== Homo sapiens SLIT3, Slit homolog 3 protein ==

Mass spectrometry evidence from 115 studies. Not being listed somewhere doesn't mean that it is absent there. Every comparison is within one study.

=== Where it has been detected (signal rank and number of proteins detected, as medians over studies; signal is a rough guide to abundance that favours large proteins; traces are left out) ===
  brown adipocytes — rank 110 of 3100 (1 study)
  nucleus pulposus — rank 210 of 830 (1 study)
  valve interstitial cells — rank 780 of 7600 (1 study)
  NP/inner annulus fibrosus — rank 290 of 990 (1 study)
  inner annulus fibrosus — rank 300 of 970 (1 study)
  ARPE-19 cells — rank 950 of 8300 (1 study)
  mesangial cells — rank 980 of 6800 (1 study)
  Tig120 fibroblasts — rank 700 of 3500 (1 study)
  retinal pigment epithelium — rank 1100 of 7100 (1 study)
  stem cell-derived cardiomyocyte aggregates — rank 960 of 4000 (1 study)
  dermal fibroblasts — rank 1300 of 5700 (6 studies, 780 to 3900)
  cardiac microtissue — rank 970 of 3300 (1 study)
  iPSC-derived cardiac cells — rank 1400 of 6800 (1 study)
  choroid plexus organoids — rank 1400 of 6300 (1 study)
  pancreatic β-like cell spheroids — rank 900 of 2400 (1 study)
  cerebrospinal fluid — rank 600 of 910 (2 studies)
  iPSC-derived cardioids — rank 1300 of 4600 (1 study)
  tear fluid — rank 1000 of 2700 (4 studies, 530 to 1300)
  TT cells — rank 1800 of 8100 (1 study)
  tear fluid and conjunctival cells — rank 690 of 1100 (1 study)
  midbrain organoids — rank 1800 of 6300 (1 study)
  pericytes — rank 1900 of 6500 (1 study)
  D283 Med cells — rank 2300 of 9600 (1 study)
  BT-549 cells — rank 2100 of 7500 (1 study)
  KURAMOCHI cells — rank 1900 of 5100 (1 study)
  skin fibroblasts — rank 1700 of 3800 (7 studies, 540 to 3500)
  coronary artery smooth muscle cells — rank 1600 of 3600 (2 studies, 1500 to 1800)
  pericytes (Homo sapiens with Severe acute respiratory syndrome coronavirus 2) — rank 2400 of 6500 (1 study)
  pericytes (Homo sapiens with Human immunodeficiency virus 1 with Severe acute respiratory syndrome coronavirus 2) — rank 2400 of 6500 (1 study)
  HFFF2 cells — rank 2500 of 6700 (1 study)
  temporal artery — rank 2100 of 4200 (1 study)
  iPSC-derived retinal pigment epithelium — rank 2800 of 7600 (1 study)
  astrocytes — rank 2600 of 5600 (1 study)
  lentoid bodies — rank 3200 of 8700 (1 study)
  gastric cancer cell lines — rank 3000 of 7500 (1 study)
  astrocytes (Homo sapiens with Human immunodeficiency virus 1 with Severe acute respiratory syndrome coronavirus 2) — rank 2600 of 5600 (1 study)
  astrocytes (Homo sapiens with Severe acute respiratory syndrome coronavirus 2) — rank 2600 of 5600 (1 study)
  COR-L24 cells — rank 3200 of 8500 (1 study)
  carotid atherosclerotic plaque — rank 2300 of 4400 (1 study)
  cerebral organoids — rank 3100 of 7500 (3 studies, 2900 to 4700)
  iPSC-derived astrocytes — rank 2800 of 6000 (2 studies, 2700 to 2800)
  pleura — rank 2700 of 5500 (1 study)
  synovial fibroblasts — rank 2800 of 6000 (1 study)
  bone marrow mesenchymal stromal cells — rank 2500 of 4800 (2 studies, 1700 to 3400)
  meibomian gland carcinoma cells — rank 2300 of 3800 (1 study)
  right atrial appendage — rank 2500 of 3900 (1 study)
  occipital artery — rank 2500 of 4200 (1 study)
  hepatic stellate cells — rank 3200 of 6400 (1 study)
  adrenal gland — rank 3400 of 6900 (2 studies, 2400 to 4300)
  femoral artery — rank 2500 of 3600 (1 study)
  cardiac organoids — rank 3300 of 6600 (1 study)
  fibroblasts — rank 3200 of 5700 (4 studies, 1700 to 5000)
  iPSC-derived cardiomyocytes — rank 3500 of 6300 (4 studies, 2000 to 6700)
  thoracic aorta — rank 3700 of 6800 (1 study)
  SK-N-BE(2)-C cells — rank 3100 of 4700 (1 study)
  PANC-1 cells — rank 4200 of 8600 (1 study)
  right atrium — rank 3300 of 5300 (1 study)
  synovial membrane — rank 3800 of 7000 (1 study)
  cultured adipocytes — rank 3600 of 6000 (1 study)
  skin — rank 3400 of 5200 (3 studies, 1300 to 3700)
  SH-SY5Y cells — rank 4300 of 7700 (4 studies, 2900 to 5800)
  low-grade serous ovarian carcinoma cell lines — rank 3600 of 5500 (1 study)
  kidney cortex — rank 4100 of 6200 (1 study)
  kidney — rank 4200 of 6400 (1 study)
  NB1 cells — rank 4900 of 8300 (2 studies, 3800 to 6000)
  A375 cells — rank 5300 of 9000 (1 study)
  SaOS-2 cells — rank 4800 of 7000 (1 study)
  embryoid bodies — rank 4900 of 7200 (1 study)
  fibroblasts (Homo sapiens with Murine respirovirus) — rank 5000 of 7300 (1 study)
  HCT116 cells — rank 5600 of 9000 (1 study)
  pancreatic tumor — rank 5500 of 8200 (2 studies, 5000 to 6100)
  embryonic stem cells — rank 5900 of 9000 (1 study)
  foreskin fibroblasts — rank 5900 of 9000 (1 study)

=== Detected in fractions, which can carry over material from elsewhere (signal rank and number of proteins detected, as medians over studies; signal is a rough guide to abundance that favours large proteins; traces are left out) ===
  Kelly cells, culture medium — rank 75 of 690 (1 study)
  1411H cells, culture medium — rank 140 of 990 (1 study)
  NB-19 cells, culture medium — rank 160 of 750 (1 study)
  iPSC-derived astrocytes, culture medium — rank 350 of 3100 (1 study)
  iPSC-derived cardiomyocytes, culture medium — rank 310 of 1500 (1 study)
  ASC52telo cells, extracellular vesicles — rank 480 of 3700 (1 study)
  RT4 cells, amyloid fraction — rank 290 of 1300 (1 study)
  SK-N-BE(2)-C cells, plasma membrane — rank 1400 of 4900 (1 study)

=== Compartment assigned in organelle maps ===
  plasma membrane — A549 cells

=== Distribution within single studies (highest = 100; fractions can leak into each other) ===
  HCC1187 cells 100, BT-549 cells 89, HCC1937 cells 31, SK-BR-3 cells 29, down to MCF7 cells 22
  MDA-MB-157 cells 100, HCC1143 cells 39, SUM149PT cells 38, HCC1419 cells 36, down to MCF7 cells 23
  BT-549 cells 100, SUM185PE cells 42, HCC1599 cells 39, MDA-MB-453 cells 36, down to HCC1937 cells 23
  embryoid bodies 100, foreskin fibroblasts 69, embryonic stem cells 41
  TT cells 100, COR-L24 cells 41, KYSE-270 cells 1
  KURAMOCHI cells 100, JHOC-5 cells 23

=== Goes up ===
  6 Gy irradiation (48 h) vs untreated, in PBRM1 knockout cells, in human 1BR3-hTERT immortalized fibroblasts: 1.6× (n=2)
  osteogenic induction for 14 days vs growth medium (day 0), mock control cells, in human ASC/TERT1 adipose-derived mesenchymal stem cells carrying an empty vector: 4.3× (n=3)
  active MSC-EV preparations vs platelet lysate EV control, in extracellular vesicles from conditioned medium of human bone marrow mesenchymal stromal cells vs extracellular vesicles prepared from unconditioned platelet lysate-supplemented culture medium: 5.2× (n=3)
  conversion into adipocyte-like cells vs non-converted fibroblasts, in normal human dermal fibroblasts cultured in vitro: 1.9× (n=6)
  embryoid body differentiation vs undifferentiated stem cells, in embryoid bodies differentiated from human H9 embryonic stem cells vs human H9 embryonic stem cells: 1.3× (n=3)
  embryoid body differentiation vs undifferentiated stem cells, in embryoid bodies differentiated from human HS980 embryonic stem cells vs human HS980 embryonic stem cells: 2.2× (n=3)
  MG132 (from 2 h after infection) vs no MG132, in vaccinia virus infection at 12 h, in human HFFF-TERT fibroblasts: 1.6× (n=3)
  induced hepatocytes vs iPSCs, both control, in induced hepatocytes differentiated from human iPSCs in culture vs human induced pluripotent stem cells: quantified only in iHep control (n=5)
  day 60 vs day 5 of maturation, wild type, in human iPSC-derived cardiomyocytes: 5× (n=3)
  day 9 of differentiation vs day 0 iPSCs, in human Ff-I01 iPSCs differentiated into hepatocyte-like cells in 2D culture: 1.7× (n=3)
  day 11 of differentiation vs day 0 iPSCs, in human Ff-I01 iPSCs differentiated into hepatocyte-like cells in 2D culture: 3.9× (n=3)
  day 13 of differentiation vs day 0 iPSCs, in human Ff-I01 iPSCs differentiated into hepatocyte-like cells in 2D culture: 12× (n=3)
  day 17 of differentiation vs day 0 iPSCs, in human Ff-I01 iPSCs differentiated into hepatocyte-like cells in 2D culture: 7.3× (n=2)
  day 21 of differentiation vs day 0 iPSCs, in human Ff-I01 iPSCs differentiated into hepatocyte-like cells in 2D culture: 4.7× (n=3)
  day 59 duct-like organoids vs day 13 pancreatic progenitors, in pancreatic cells differentiated in vitro from human embryonic stem cell line HUES8: 1.3× (n=3)

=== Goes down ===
  HSL siRNA knockdown vs control GFP siRNA, in conditioned medium of human adipocytes differentiated in culture from adipose-derived stem cells: 1.6× (n=8)
  adrenocortical tumour vs normal adrenal tissue, in adrenal gland tissue from children: 2.7× (n=32)
  triple-negative breast tumor vs matched adjacent non-tumor tissue, in surgically resected breast tissue from patients with triple-negative breast cancer: 2.2× (n=9)
  hESC-macrophage engraftment vs no macrophages, day 14, in engineered cardiac microtissues from human embryonic stem cell-derived cardiomyocytes and fibroblasts: 1.7× (n=9)
  rosiglitazone vs solvent control, in adipocytes differentiated in culture from stromal vascular fraction cells of human subcutaneous adipose tissue: 1.7× (n=7)
  HSV-1 infection 48 h vs 0 h, in human gingival fibroblasts cultured in vitro: 1.5× (n=3)
  HSV-1 infection 72 h vs 0 h, in human gingival fibroblasts cultured in vitro: 1.8× (n=3)
  HCMV infection (72 h) vs mock, in wild-type cells, in human HFF-1 foreskin fibroblasts: quantified only in WT mock 72h (n=4)
  vaccinia virus 12 h vs 18 h mock, in human HFFF-TERT fibroblasts: 1.7× (n=3)
  vaccinia virus 18 h vs 18 h mock, in human HFFF-TERT fibroblasts: 1.7× (n=3)
  iPSC 201B7 vs parental dermal fibroblasts, in human induced pluripotent stem cells 201B7 vs human dermal fibroblasts HDF1388 in culture: quantified only in Fibroblasts (n=3)
  vvDD-IL15 vaccinia virus infection vs mock, in human PANC-1 pancreatic carcinoma cells: 1.3× (n=4)
  12 h after enzymatic dissociation vs undissociated monolayer, in human induced pluripotent stem cell-derived retinal pigment epithelium monolayers: 1.3× (n=3)
  differentiation for 10 days vs undifferentiated, wild type, in human SH-SY5Y neuroblastoma cells: 3× (n=3)

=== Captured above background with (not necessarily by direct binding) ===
  nuclear HSL immunoprecipitation vs IgG control, in nuclear anti-HSL immunoprecipitates from human preadipocytes vs nuclear anti-IgG immunoprecipitates from human preadipocytes: quantified only in HSL IP (n=3)

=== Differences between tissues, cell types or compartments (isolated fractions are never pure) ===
  late vs early endosomes, infected without amphotericin B, in Homo sapiens A549 cells: 2.2× lower (n=3)
  foreskin fibroblasts vs HS980 embryonic stem cells, in Homo sapiens: 1.6× higher (n=3)
  hepatic stellate cells vs hepatocytes, in Homo sapiens: quantified only in Stellate cells (n=3)
  KURAMOCHI vs NIHOVCAR3 cells, in Homo sapiens: quantified only in KURAMOCHI (n=6)